Title: Polar metabolites in liver of wild-type mice on a high-fat diet (negative-ion LC-MS)

Livers were taken from wild-type mice kept for 16 weeks on a diet with 60% of calories from fat. The aqueous phase of a Folch extraction was analyzed by reversed-phase liquid chromatography and Orbitrap mass spectrometry in negative-ion mode, which favours acids, sugars and sugar phosphates. Identifications come from retention-time and mass matching to a library.

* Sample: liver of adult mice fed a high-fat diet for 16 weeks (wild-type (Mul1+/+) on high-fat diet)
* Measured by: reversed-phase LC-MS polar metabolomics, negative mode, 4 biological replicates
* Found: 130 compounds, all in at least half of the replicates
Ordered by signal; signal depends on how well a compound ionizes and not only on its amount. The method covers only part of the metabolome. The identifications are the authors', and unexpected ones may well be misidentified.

rank	molecule
1	Taurine
2	Glucose or Fructose
3	Xanthine
4	Glutamic acid
5	Malic acid
6	Galactose 1-phosphate
7	Arabinose
8	Pyruvic acid
9	D-Aspartic acid
10	Hypoxanthine
11	Uridine
12	Trehalose or Sucrose
13	Glycolaldehyde
14	Glutathione
15	Uracil
16	Histidine
17	4-Oxoproline
18	Inosine
19	Tyrosine
20	Glutamine
21	Phenylalanine
22	Fumaric acid
23	D-Tryptophan
24	Xanthosine
25	Lactic acid
26	Methionine
27	N-Acetylleucine
28	Glycerol 2-phosphate
29	Glucaric acid
30	Homoserine
31	Citric acid
32	Allantoin
33	Serine
34	N-Acetylmethionine
35	Lysine
36	N-Acetylglutamic acid
37	Leucine
38	Asparagine
39	Indole-3-ethanol
40	6-Phosphogluconic acid
41	N-Acetylalanine
42	Ascorbic acid
43	2-Hydroxyglutaric acid
44	Hippuric acid
45	Pyridoxamine
46	N-Acetylgalactosamine
47	2-Hydroxybutyric acid
48	Ornithine
49	Succinic acid
50	4-Pyridoxic acid
51	Glyceraldehyde
52	Galactosamine
53	Glyceric acid
54	Glucuronic acid
55	3-Phosphoglyceric acid
56	Sarcosine or beta-Alanine
57	Glycolic acid
58	2-Oxoglutaric acid
59	Glycerophosphocholine
60	Isoleucine
61	3-(4-Hydroxyphenyl)lactic acid
62	Isocitric acid
63	Gluconic acid
64	N-Acetylneuraminic acid
65	Valine
66	Phosphoethanolamine
67	6-Hydroxyhexanoic acid
68	3-Hydroxydecanoic acid
69	N-Acetylserine
70	N6-Isopentenyladenine
71	N-Acetylglycine
72	4-Hydroxybenzenesulfonic acid
73	3-Ureidopropionic acid
74	Carnitine
75	2-Aminoadipic acid
76	Hypotaurine
77	Glutaric acid
78	Pterin
79	Hydroxyproline
80	Adenosine
81	Adenosine 3',5'-diphosphate
82	N-Acetylaspartic acid
83	Dehydroascorbic acid
84	Betaine
85	Galacturonic acid
86	6-Keto-prostaglandin F1alpha
87	Erythrose 4-phosphate
88	Mannitol or Sorbitol
89	Arabitol
90	Hydroxypyruvic acid
91	Orotic acid
92	Adenine
93	Quinolinic acid
94	2-Hydroxyphenylacetic acid
95	Citramalic acid
96	Proline
97	3-Sulfinoalanine
98	Tartaric acid
99	Prostaglandin F2
100	Nicotinic acid
101	4-Methyl-2-oxopentanoic acid
102	Creatine
103	2-Hydroxy-4-(methylthio)butyric acid
104	Nicotinamide
105	Lumichrome
106	Cysteine
107	3-Methyl-2-oxovaleric acid
108	Citrulline
109	Kynurenic acid
110	O-Succinylhomoserine
111	3-Hydroxy-3-methylglutaric acid
112	Thymine
113	2-Hydroxyhippuric acid
114	Pyridoxal
115	N-Acetylcysteine
116	4-Hydroxyphenylacetic acid
117	4-Aminobenzoic acid
118	Pyroglutamic acid
119	12-HHTrE
120	trans-Aconitic acid
121	Mevalolactone
122	L-DOPA
123	Gentisic acid
124	4-Acetamidobutanoic acid
125	Indole-3-acetic acid
126	Azelaic acid
127	Pimelic acid
128	Homocysteine
129	3-Hydroxyanthranilic acid
130	2-Methylglutaric acid

Taurine, hexoses, glutamate, xanthine and central-carbon intermediates such as malate and pyruvate lead the list, as expected for liver tissue. Some sugar names reflect isomers that this method cannot tell apart, so entries such as arabinose or trehalose or sucrose are best read as a pentose or a disaccharide. Sucrose is a component of this high-fat diet, so part of the disaccharide signal may be dietary.